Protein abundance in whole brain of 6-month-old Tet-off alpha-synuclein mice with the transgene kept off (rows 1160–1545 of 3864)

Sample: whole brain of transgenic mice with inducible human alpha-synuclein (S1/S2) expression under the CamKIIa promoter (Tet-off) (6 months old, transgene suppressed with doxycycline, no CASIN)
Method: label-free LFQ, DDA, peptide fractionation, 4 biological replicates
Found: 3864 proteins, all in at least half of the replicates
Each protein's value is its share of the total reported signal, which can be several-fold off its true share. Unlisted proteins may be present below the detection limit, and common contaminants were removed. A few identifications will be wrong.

Oxysterol-binding protein 1 (Osbp) | 95 ppm
Prefoldin subunit 2 (Pfdn2) | 95 ppm
Trafficking protein particle complex subunit 11 (Trappc11) | 94 ppm
Serine/threonine-protein kinase mTOR (Mtor) | 94 ppm
Isoleucine--tRNA ligase, mitochondrial (Iars2) | 94 ppm
Protein phosphatase 1A (Ppm1a) | 94 ppm
Proenkephalin-A (Penk) | 94 ppm
Sodium-dependent neutral amino acid transporter SLC6A17 (Slc6a17) | 94 ppm
RNA transcription, translation and transport factor protein (RTRAF) | 94 ppm
Ryanodine receptor 2 (Ryr2) | 94 ppm
COMM domain-containing protein 9 (Commd9) | 94 ppm
Nicotinamide phosphoribosyltransferase (Nampt) | 94 ppm
Beta-adrenergic receptor kinase 1 (Grk2) | 94 ppm
Cytoplasmic FMR1-interacting protein 1 (Cyfip1) | 93 ppm
Ubiquitin carboxyl-terminal hydrolase 7 (Usp7) | 93 ppm
Ras suppressor protein 1 (Rsu1) | 93 ppm
Eukaryotic translation initiation factor 2 subunit 3, X-linked (Eif2s3x) | 93 ppm
Disco-interacting protein 2 homolog A (Dip2a) | 93 ppm
Uroporphyrinogen decarboxylase (Urod) | 93 ppm
Ras-related protein Rab-2A (Rab2a) | 92 ppm
Peptidyl-prolyl cis-trans isomerase B (Ppib) | 92 ppm
Tumor protein D52 (Tpd52) | 92 ppm
Eukaryotic translation initiation factor 3 subunit M (Eif3m) | 91 ppm
Cold shock domain-containing protein E1 (Csde1) | 91 ppm
Coatomer subunit delta (Arcn1) | 91 ppm
DNA repair nuclease/redox regulator APEX1 (Apex1) | 91 ppm
Abl interactor 2 (Abi2) | 91 ppm
Echinoderm microtubule-associated protein-like 1 (Eml1) | 91 ppm
Heterogeneous nuclear ribonucleoproteins A2/B1 (Hnrnpa2b1) | 91 ppm
SEC23-interacting protein (Sec23ip) | 91 ppm
Glutathione synthetase (Gss) | 91 ppm
Tectonin beta-propeller repeat-containing protein 1 (Tecpr1) | 91 ppm
Rabphilin-3A (Rph3a) | 91 ppm
Translin-associated protein X (Tsnax) | 90 ppm
Isochorismatase domain-containing protein 1 (Isoc1) | 90 ppm
Arf-GAP with SH3 domain, ANK repeat and PH domain-containing protein 1 (Asap1) | 90 ppm
Acyl-coenzyme A thioesterase 1 (Acot1) | 90 ppm
Phenylalanine--tRNA ligase alpha subunit (Farsa) | 90 ppm
DnaJ homolog subfamily C member 8 (Dnajc8) | 90 ppm
Phosphatidylinositol 5-phosphate 4-kinase type-2 alpha (Pip4k2a) | 90 ppm
Leucine zipper transcription factor-like protein 1 (Lztfl1) | 90 ppm
Vacuolar protein sorting-associated protein 11 homolog (Vps11) | 90 ppm
Succinate--CoA ligase [GDP-forming] subunit beta, mitochondrial (Suclg2) | 90 ppm
Large ribosomal subunit protein uL16 (Rpl10/Rpl10l) | 89 ppm
C-terminal-binding protein 1 (Ctbp1) | 89 ppm
Large ribosomal subunit protein uL11 (Rpl12) | 89 ppm
F-box only protein 2 (Fbxo2) | 89 ppm
Aminoacyl tRNA synthase complex-interacting multifunctional protein 1 (Aimp1) | 89 ppm
MAP7 domain-containing protein 2 (Map7d2) | 89 ppm
Large ribosomal subunit protein eL8 (Rpl7a) | 89 ppm
Gamma-synuclein (Sncg) | 89 ppm
Rab GTPase-activating protein 1 (Rabgap1) | 89 ppm
Sorting nexin-27 (Snx27) | 89 ppm
Vacuolar protein sorting-associated protein 53 homolog (Vps53) | 89 ppm
Protein phosphatase 1 regulatory subunit 14A (Ppp1r14a) | 88 ppm
Microtubule-actin cross-linking factor 1, isoforms 1/2/3/4 (Macf1) | 88 ppm
Ran-binding protein 3 (Ranbp3) | 88 ppm
Phosphoribosyl pyrophosphate synthase-associated protein 1 (Prpsap1) | 88 ppm
Alpha-soluble NSF attachment protein (Napa) | 88 ppm
Phospholipid phosphatase-related protein type 4 (Plppr4) | 88 ppm
Vesicle-trafficking protein SEC22b (Sec22b) | 88 ppm
Coronin-7 (Coro7) | 88 ppm
Mitogen-activated protein kinase 10 (Mapk10) | 88 ppm
Tumor susceptibility gene 101 protein (Tsg101) | 88 ppm
WD repeat-containing protein 47 (Wdr47) | 88 ppm
Arylsulfatase B (Arsb) | 87 ppm
Myeloid-derived growth factor (Mydgf) | 87 ppm
Ubiquitin-like-conjugating enzyme ATG3 (Atg3) | 87 ppm
Alpha-endosulfine (Ensa) | 87 ppm
Guanylate cyclase soluble subunit beta-1 (Gucy1b1) | 87 ppm
Ras-related protein Rab-21 (Rab21) | 87 ppm
RNA 3'-terminal phosphate cyclase (RtcA) | 87 ppm
Methylthioribose-1-phosphate isomerase (Mri1) | 86 ppm
Acetyl-coenzyme A synthetase, cytoplasmic (Acss2) | 86 ppm
Bifunctional 3'-phosphoadenosine 5'-phosphosulfate synthase 1 (Papss1) | 86 ppm
WD repeat and FYVE domain-containing protein 3 (Wdfy3) | 86 ppm
E3 ubiquitin-protein ligase UBR4 (Ubr4) | 86 ppm
Vacuolar protein sorting-associated protein 51 homolog (Vps51) | 86 ppm
Alpha-1-antitrypsin 1-3 (Serpina1c/Serpina1a) | 86 ppm
Small ribosomal subunit protein uS3 (Rps3) | 86 ppm
Lethal(2) giant larvae protein homolog 1 (Llgl1) | 86 ppm
Lon protease homolog, mitochondrial (Lonp1) | 86 ppm
ATP synthase mitochondrial F1 complex assembly factor 1 (Atpaf1) | 86 ppm
4'-phosphopantetheine phosphatase (Pank4) | 86 ppm
Vacuolar protein sorting-associated protein 26A (Vps26a) | 85 ppm
Very-long-chain (3R)-3-hydroxyacyl-CoA dehydratase 3 (Hacd3) | 85 ppm
Lupus La protein homolog (Ssb) | 85 ppm
Omega-amidase NIT2 (Nit2) | 85 ppm
Eukaryotic translation initiation factor 3 subunit L (Eif3l) | 85 ppm
Rho GTPase-activating protein 5 (Arhgap5) | 85 ppm
Exportin-7 (Xpo7) | 85 ppm
26S proteasome non-ATPase regulatory subunit 6 (Psmd6) | 85 ppm
Microtubule-associated protein 1 light chain 3 beta (Map1lc3b) | 85 ppm
Cytoplasmic phosphatidylinositol transfer protein 1 (Pitpnc1) | 85 ppm
Sorting nexin-7 (Snx7) | 85 ppm
Sorting nexin-2 (Snx2) | 85 ppm
Protein SCAI (Scai) | 84 ppm
Poly(rC)-binding protein 3 (Pcbp3) | 84 ppm
Serine-threonine kinase receptor-associated protein (Strap) | 84 ppm
Fibronectin type III and SPRY domain-containing protein 1 (Fsd1) | 84 ppm
Prostamide/prostaglandin F synthase (Prxl2b) | 84 ppm
SUMO-activating enzyme subunit 1 (Sae1) | 84 ppm
ATP-dependent RNA helicase DDX19A (Ddx19a) | 84 ppm
Intermembrane lipid transfer protein VPS13C (Vps13c) | 84 ppm
Phosphatase and actin regulator 1 (Phactr1) | 84 ppm
Probable ATP-dependent RNA helicase DDX6 (Ddx6) | 84 ppm
Transportin-3 (Tnpo3) | 84 ppm
COP9 signalosome complex subunit 7a (Cops7a) | 84 ppm
Alpha-mannosidase 2C1 (Man2c1) | 84 ppm
Methylosome subunit pICln (Clns1a) | 83 ppm
Ubiquitin-fold modifier 1 (Ufm1) | 83 ppm
Coatomer subunit beta (Copb1) | 83 ppm
Heat shock 70 kDa protein 1A (Hspa1a) | 83 ppm
Glutamine--tRNA ligase (Qars1) | 83 ppm
Septin-9 (Septin9) | 83 ppm
CREB-regulated transcription coactivator 1 (Crtc1) | 83 ppm
BTB/POZ domain-containing protein KCTD12 (Kctd12) | 83 ppm
Ras-related protein Rab-3B (Rab3b) | 83 ppm
RNA-binding protein EWS (Ewsr1) | 83 ppm
Calnexin (Canx) | 83 ppm
Dual specificity calcium/calmodulin-dependent 3',5'-cyclic nucleotide phosphodiesterase 1A (Pde1a) | 83 ppm
Disks large homolog 4 (Dlg4) | 83 ppm
PRA1 family protein 3 (Arl6ip5) | 83 ppm
Glutaredoxin-related protein 5, mitochondrial (Glrx5) | 82 ppm
Gamma-adducin (Add3) | 82 ppm
Neurogranin (Nrgn) | 82 ppm
Neurofascin (Nfasc) | 82 ppm
Aminoacyl tRNA synthase complex-interacting multifunctional protein 2 (Aimp2) | 82 ppm
Inosine-5'-monophosphate dehydrogenase 2 (Impdh2) | 82 ppm
Regulatory-associated protein of mTOR (Rptor) | 82 ppm
Sorting nexin-30 (Snx30) | 82 ppm
Pre-mRNA-processing factor 19 (Prpf19) | 82 ppm
Transportin-2 (Tnpo2) | 81 ppm
Protein CDV3 (Cdv3) | 81 ppm
Neuron navigator 3 (Nav3) | 81 ppm
Nuclear migration protein nudC (Nudc) | 81 ppm
Ubiquitin recognition factor in ER-associated degradation protein 1 (Ufd1) | 81 ppm
Perilipin-3 (Plin3) | 81 ppm
Rab3 GTPase-activating protein catalytic subunit (Rab3gap1) | 81 ppm
Hydroxymethylglutaryl-CoA lyase, mitochondrial (Hmgcl) | 81 ppm
Calponin-3 (Cnn3) | 80 ppm
Transcription intermediary factor 1-beta (Trim28) | 80 ppm
Large ribosomal subunit protein uL24 (Rpl26) | 80 ppm
Brefeldin A-inhibited guanine nucleotide-exchange protein 2 (Arfgef2) | 80 ppm
cAMP-regulated phosphoprotein 19 (Arpp19) | 80 ppm
Hsp70-binding protein 1 (Hspbp1) | 80 ppm
BolA-like protein 1 (Bola1) | 80 ppm
Myosin light chain kinase, smooth muscle (Mylk) | 79 ppm
Phosphoinositide 3-kinase regulatory subunit 4 (Pik3r4) | 79 ppm
Glycylpeptide N-tetradecanoyltransferase 2 (Nmt2) | 79 ppm
Phosphatidate cytidylyltransferase 2 (Cds2) | 79 ppm
V-type proton ATPase subunit G 1 (Atp6v1g1) | 79 ppm
Far upstream element-binding protein 1 (Fubp1) | 79 ppm
Phosphatidylinositol 5-phosphate 4-kinase type-2 gamma (Pip4k2c) | 79 ppm
Endoplasmic reticulum resident protein 44 (Erp44) | 79 ppm
Vacuolar protein sorting-associated protein 4B (Vps4b) | 79 ppm
AP-5 complex subunit beta-1 (Ap5b1) | 79 ppm
NADP-dependent malic enzyme, mitochondrial (Me3) | 79 ppm
Importin subunit alpha-5 (Kpna1) | 79 ppm
Phosphoserine phosphatase (Psph) | 79 ppm
Cytoplasmic dynein 1 intermediate chain 2 (Dync1i2) | 78 ppm
Ganglioside-induced differentiation-associated protein 1-like 1 (Gdap1l1) | 78 ppm
A-kinase anchor protein 12 (Akap12) | 78 ppm
Geranylgeranyl pyrophosphate synthase (Ggps1) | 78 ppm
Histone H1.4 (H1-4) | 78 ppm
Heat shock-related 70 kDa protein 2 (Hspa2) | 78 ppm
Large ribosomal subunit protein uL14 (Rpl23) | 78 ppm
Protein arginine N-methyltransferase 1 (Prmt1) | 78 ppm
Talin-1 (Tln1) | 78 ppm
Rho guanine nucleotide exchange factor 2 (Arhgef2) | 78 ppm
RNA-binding protein Ro60 (RO60) | 78 ppm
BRISC and BRCA1-A complex member 2 (Babam2) | 78 ppm
Splicing factor 1 (Sf1) | 78 ppm
RuvB-like 1 (Ruvbl1) | 78 ppm
Protein-tyrosine kinase 2-beta (Ptk2b) | 77 ppm
Kinesin light chain 2 (Klc2) | 77 ppm
Calmodulin-regulated spectrin-associated protein 2 (Camsap2) | 77 ppm
Eukaryotic translation initiation factor 3 subunit D (Eif3d) | 77 ppm
eIF5-mimic protein 2 (Bzw1) | 77 ppm
Vacuolar protein sorting-associated protein 33B (Vps33b) | 77 ppm
PC4 and SFRS1-interacting protein (Psip1) | 77 ppm
Kynurenine--oxoglutarate transaminase 1 (Kyat1) | 77 ppm
Large ribosomal subunit protein uL3 (Rpl3) | 77 ppm
Inorganic pyrophosphatase 2, mitochondrial (Ppa2) | 77 ppm
Pyrroline-5-carboxylate reductase 3 (Pycr3) | 77 ppm
Cysteine--tRNA ligase, cytoplasmic (Cars1) | 77 ppm
Neurofilament medium polypeptide (Nefm) | 77 ppm
Ubiquitin carboxyl-terminal hydrolase 15 (Usp15) | 77 ppm
Eukaryotic translation initiation factor 3 subunit G (Eif3g) | 77 ppm
Exportin-5 (Xpo5) | 76 ppm
Eukaryotic translation initiation factor 3 subunit J-B (Eif3j2/Eif3j1) | 76 ppm
Secretory carrier-associated membrane protein 5 (Scamp5) | 76 ppm
Exocyst complex component 4 (Exoc4) | 76 ppm
GMP reductase 2 (Gmpr2) | 76 ppm
Ankyrin repeat domain-containing protein 13D (Ankrd13d) | 76 ppm
UDP-N-acetylhexosamine pyrophosphorylase-like protein 1 (Uap1l1) | 76 ppm
Coiled-coil domain-containing protein 6 (Ccdc6) | 76 ppm
Heterogeneous nuclear ribonucleoprotein L-like (Hnrnpll) | 76 ppm
N-acetylglucosamine-6-phosphate deacetylase (Amdhd2) | 76 ppm
MAP7 domain-containing protein 1 (Map7d1) | 76 ppm
Armadillo repeat-containing protein 1 (Armc1) | 76 ppm
WD repeat-containing protein 44 (Wdr44) | 75 ppm
Presequence protease, mitochondrial (Pitrm1) | 75 ppm
Histone-binding protein RBBP4 (Rbbp4) | 75 ppm
Cell adhesion molecule 4 (Cadm4) | 75 ppm
Activated RNA polymerase II transcriptional coactivator p15 (Sub1) | 75 ppm
Small ribosomal subunit protein uS10 (Rps20) | 75 ppm
Methionine--tRNA ligase, cytoplasmic (Mars1) | 75 ppm
Kinesin-like protein KIF2A (Kif2a) | 75 ppm
Alpha-internexin (Ina) | 74 ppm
Serine/threonine-protein phosphatase 6 regulatory subunit 2 (Ppp6r2) | 74 ppm
Sorting nexin-5 (Snx5) | 74 ppm
Dematin (Dmtn) | 74 ppm
NEDD8-activating enzyme E1 regulatory subunit (Nae1) | 74 ppm
Rabankyrin-5 (Ankfy1) | 74 ppm
Hepatocyte growth factor-regulated tyrosine kinase substrate (Hgs) | 74 ppm
Band 4.1-like protein 2 (Epb41l2) | 74 ppm
Small COPII coat GTPase SAR1A (Sar1a) | 74 ppm
Coatomer subunit beta' (Copb2) | 74 ppm
Kelch repeat and BTB domain-containing protein 11 (Kbtbd11) | 74 ppm
Glutathione S-transferase Mu 7 (Gstm7) | 74 ppm
F-box only protein 22 (Fbxo22) | 74 ppm
Protein DOP1B (Dop1b) | 73 ppm
HEAT repeat-containing protein 5B (Heatr5b) | 73 ppm
Vacuolar protein sorting-associated protein VTA1 homolog (Vta1) | 73 ppm
Succinate dehydrogenase [ubiquinone] flavoprotein subunit, mitochondrial (Sdha) | 73 ppm
Protein kinase C alpha type (Prkca) | 73 ppm
Coiled-coil domain-containing protein 22 (Ccdc22) | 73 ppm
EH domain-containing protein 4 (Ehd4) | 73 ppm
Heterogeneous nuclear ribonucleoprotein H2 (Hnrnph2) | 73 ppm
26S proteasome non-ATPase regulatory subunit 14 (Psmd14) | 73 ppm
Hydroxymethylglutaryl-CoA synthase, cytoplasmic (Hmgcs1) | 73 ppm
Ubiquitin-like modifier-activating enzyme 6 (Uba6) | 73 ppm
Large ribosomal subunit protein uL22 (Rpl17) | 72 ppm
Peptidyl-prolyl cis-trans isomerase FKBP2 (Fkbp2) | 72 ppm
Eukaryotic translation initiation factor 3 subunit H (Eif3h) | 72 ppm
COMM domain-containing protein 3 (Commd3) | 72 ppm
Cullin-4B (Cul4b) | 72 ppm
G-protein-signaling modulator 1 (Gpsm1) | 72 ppm
Protein HID1 (Hid1) | 72 ppm
Golgi to ER traffic protein 4 homolog (Get4) | 72 ppm
Translation initiation factor eIF2B subunit delta (Eif2b4) | 71 ppm
Acylphosphatase-2 (Acyp2) | 71 ppm
Protein phosphatase inhibitor 2 (Ppp1r2) | 71 ppm
AKT-interacting protein (Aktip) | 71 ppm
Tyrosine 3-monooxygenase (Th) | 71 ppm
Protein S100-A5 (S100a5) | 71 ppm
Seizure 6-like protein 2 (Sez6l2) | 71 ppm
Large ribosomal subunit protein eL33 (Rpl35a) | 71 ppm
Matrin-3 (Matr3) | 71 ppm
WD repeat-containing protein 54 (Wdr54) | 71 ppm
WD repeat domain phosphoinositide-interacting protein 3 (Wdr45b) | 70 ppm
Rap1 GTPase-activating protein 2 (Rap1gap2) | 70 ppm
Synaptotagmin-2 (Syt2) | 70 ppm
Cytoskeleton-associated protein 5 (Ckap5) | 70 ppm
Calcium/calmodulin-dependent protein kinase kinase 1 (Camkk1) | 70 ppm
Secretogranin-2 (Scg2) | 70 ppm
SERPINE1 mRNA-binding protein 1 (Serbp1) | 70 ppm
E3 ubiquitin-protein ligase TRIM9 (Trim9) | 70 ppm
Polypyrimidine tract-binding protein 2 (Ptbp2) | 70 ppm
RNA binding protein fox-1 homolog 1 (Rbfox1/Rbfox2) | 70 ppm
PDZ and LIM domain protein 5 (Pdlim5) | 70 ppm
Small nuclear ribonucleoprotein E (Snrpe) | 70 ppm
Acyl-coenzyme A thioesterase 9, mitochondrial (Acot9/Acot10) | 70 ppm
Protein CLEC16A (Clec16a) | 70 ppm
Acyl-coenzyme A thioesterase 11 (Acot11) | 70 ppm
Heterogeneous nuclear ribonucleoprotein A0 (Hnrnpa0) | 70 ppm
Regulator of G-protein signaling 7 (Rgs7) | 69 ppm
Tropomyosin alpha-1 chain (Tpm1) | 69 ppm
Serine/threonine-protein kinase BRSK2 (Brsk2) | 69 ppm
Catechol O-methyltransferase (Comt) | 69 ppm
Phosphomannomutase 1 (Pmm1) | 69 ppm
Chromobox protein homolog 3 (Cbx3) | 69 ppm
Ataxin-2-like protein (Atxn2l) | 69 ppm
Cytosolic purine 5'-nucleotidase (Nt5c2) | 69 ppm
Thiopurine S-methyltransferase (Tpmt) | 69 ppm
CLIP-associating protein 2 (Clasp2) | 68 ppm
Tubulin-specific chaperone A (Tbca) | 68 ppm
Flavin reductase (NADPH) (Blvrb) | 68 ppm
Trafficking protein particle complex subunit 9 (Trappc9) | 68 ppm
Nuclear receptor-binding protein (Nrbp1) | 68 ppm
FERM, ARHGEF and pleckstrin domain-containing protein 1 (Farp1) | 68 ppm
Endophilin-A2 (Sh3gl1) | 68 ppm
Inositol 1,4,5-trisphosphate-gated calcium channel ITPR1 (Itpr1) | 68 ppm
N-acylneuraminate-9-phosphatase (Nanp) | 68 ppm
DnaJ homolog subfamily B member 4 (Dnajb4) | 68 ppm
ATP-binding cassette sub-family E member 1 (Abce1) | 68 ppm
Cullin-5 (Cul5) | 68 ppm
mRNA cap guanine-N(7) methyltransferase (Rnmt) | 68 ppm
Fibroblast growth factor 1 (Fgf1) | 68 ppm
Protein VAC14 homolog (Vac14) | 68 ppm
Elongator complex protein 4 (Elp4) | 68 ppm
Large ribosomal subunit protein eL13 (Rpl13) | 68 ppm
Pyridoxine-5'-phosphate oxidase (Pnpo) | 68 ppm
Small ribosomal subunit protein eS24 (Rps24) | 68 ppm
Alpha-ketoglutarate dehydrogenase component 4 (Kgd4) | 68 ppm
Protein kinase C and casein kinase substrate in neurons protein 2 (Pacsin2) | 67 ppm
Glutathione S-transferase theta-3 (Gstt3) | 67 ppm
Stalled ribosome sensor GCN1 (Gcn1) | 67 ppm
AMP deaminase 3 (Ampd3) | 67 ppm
Fructose-2,6-bisphosphatase TIGAR (Tigar) | 67 ppm
3',5'-cyclic-AMP phosphodiesterase 4D (Pde4d) | 67 ppm
E3 ubiquitin-protein ligase PPP1R11 (Ppp1r11) | 67 ppm
Propionyl-CoA carboxylase beta chain, mitochondrial (Pccb) | 67 ppm
Monoglyceride lipase (Mgll) | 67 ppm
Vacuolar protein sorting-associated protein 18 homolog (Vps18) | 67 ppm
Ankyrin repeat and sterile alpha motif domain-containing protein 1B (Anks1b) | 66 ppm
Cell cycle and apoptosis regulator protein 2 (Ccar2) | 66 ppm
Nuclear receptor-binding protein 2 (Nrbp2) | 66 ppm
MAGUK p55 subfamily member 2 (Mpp2) | 66 ppm
Small ribosomal subunit protein eS8 (Rps8) | 66 ppm
Ras GTPase-activating protein-binding protein 2 (G3bp2) | 66 ppm
Arfaptin-2 (Arfip2) | 66 ppm
Arylsulfatase A (Arsa) | 66 ppm
RAB7A-interacting MON1-CCZ1 complex subunit 1 (Rimoc1) | 66 ppm
Neurolysin, mitochondrial (Nln) | 66 ppm
Small ribosomal subunit protein eS6 (Rps6) | 66 ppm
TBC1 domain family member 17 (Tbc1d17) | 65 ppm
MAP6 domain-containing protein 1 (Map6d1) | 65 ppm
Complement C1q subcomponent subunit B (C1qb) | 65 ppm
Lys-63-specific deubiquitinase BRCC36 (Brcc3) | 65 ppm
Large ribosomal subunit protein eL22 (Rpl22) | 65 ppm
Armadillo repeat-containing protein 8 (Armc8) | 65 ppm
Ubiquinone biosynthesis protein COQ9, mitochondrial (Coq9) | 65 ppm
Aromatic-L-amino-acid decarboxylase (Ddc) | 64 ppm
Glycogenin-1 (Gyg1) | 64 ppm
Quinone oxidoreductase-like protein 2 (Cryzl2) | 64 ppm
Heterogeneous nuclear ribonucleoprotein Q (Syncrip) | 64 ppm
CTP synthase 1 (Ctps1) | 64 ppm
Protein LZIC (Lzic) | 64 ppm
Large ribosomal subunit protein eL29 (Rpl29) | 64 ppm
Trafficking protein particle complex subunit 3 (Trappc3) | 64 ppm
Tetratricopeptide repeat protein 39C (Ttc39c) | 64 ppm
ADP-ribosylation factor-binding protein GGA3 (Gga3) | 64 ppm
PH domain leucine-rich repeat-containing protein phosphatase 1 (Phlpp1) | 64 ppm
Quinone oxidoreductase-like protein 1 (Cryzl1) | 64 ppm
Phosphoenolpyruvate carboxykinase [GTP], mitochondrial (Pck2) | 64 ppm
N-alpha-acetyltransferase 15, NatA auxiliary subunit (Naa15) | 64 ppm
Phosphatidylinositol 3-kinase regulatory subunit alpha (Pik3r1) | 64 ppm
Eukaryotic translation initiation factor 2 subunit 1 (Eif2s1) | 64 ppm
Coatomer subunit gamma-2 (Copg2) | 64 ppm
Tubulin-specific chaperone cofactor E-like protein (Tbcel) | 64 ppm
Heme-binding protein 1 (Hebp1) | 63 ppm
Eukaryotic translation initiation factor 4 gamma 3 (Eif4g3) | 63 ppm
Coatomer subunit epsilon (Cope) | 63 ppm
Guanine nucleotide-binding protein G(I)/G(S)/G(O) subunit gamma-2 (Gng2) | 63 ppm
Large ribosomal subunit protein eL30 (Rpl30) | 63 ppm
Proline-rich AKT1 substrate 1 (Akt1s1) | 63 ppm
Disks large homolog 1 (Dlg1) | 63 ppm
Heterogeneous nuclear ribonucleoprotein A1 (Hnrnpa1) | 63 ppm
MOB-like protein phocein (Mob4) | 63 ppm
Myotubularin-related protein 9 (Mtmr9) | 63 ppm
Endophilin-A3 (Sh3gl3) | 63 ppm
N-terminal EF-hand calcium-binding protein 2 (Necab2) | 63 ppm
Serine/arginine-rich splicing factor 3 (Srsf3) | 63 ppm
Paraspeckle component 1 (Pspc1) | 63 ppm
Hypoxia up-regulated protein 1 (Hyou1) | 63 ppm
Magnesium-dependent phosphatase 1 (Mdp1) | 63 ppm
Thioredoxin domain-containing protein 9 (Txndc9) | 63 ppm
ADP-ribosylation factor 6 (Arf6) | 63 ppm
PRKCA-binding protein (Pick1) | 62 ppm
Large ribosomal subunit protein eL14 (Rpl14) | 62 ppm
Fucose mutarotase (Fuom) | 62 ppm
Ubiquitin carboxyl-terminal hydrolase 4 (Usp4) | 62 ppm
Nucleosome assembly protein 1-like 5 (Nap1l5) | 62 ppm
Protein TANC2 (Tanc2) | 62 ppm
Neutral alpha-glucosidase AB (Ganab) | 62 ppm
Brefeldin A-inhibited guanine nucleotide-exchange protein 3 (Arfgef3) | 62 ppm
GRIP1-associated protein 1 (Gripap1) | 62 ppm
Ras-specific guanine nucleotide-releasing factor 1 (Rasgrf1) | 62 ppm
Large proline-rich protein BAG6 (Bag6) | 62 ppm
Adipose-secreted signaling protein (Adissp) | 62 ppm
Eukaryotic translation initiation factor 4E (Eif4e) | 62 ppm
N-acetylgalactosamine kinase (Galk2) | 62 ppm
Serine/threonine-protein kinase MARK1 (Mark1) | 62 ppm
1-phosphatidylinositol 4,5-bisphosphate phosphodiesterase eta-2 (Plch2) | 61 ppm
Thioredoxin, mitochondrial (Txn2) | 61 ppm
Xyloside xylosyltransferase 1 (Xxylt1) | 61 ppm
Protein phosphatase 1 regulatory subunit 21 (Ppp1r21) | 61 ppm
Osteoclast-stimulating factor 1 (Ostf1) | 61 ppm
Importin subunit alpha-7 (Kpna6) | 61 ppm
Phenylalanine--tRNA ligase beta subunit (Farsb) | 61 ppm
Ran GTPase-activating protein 1 (Rangap1) | 61 ppm
Alpha-tocopherol transfer protein-like (Ttpal) | 61 ppm
DDB1- and CUL4-associated factor 8 (Dcaf8) | 61 ppm
Ubiquitin-like modifier-activating enzyme ATG7 (Atg7) | 61 ppm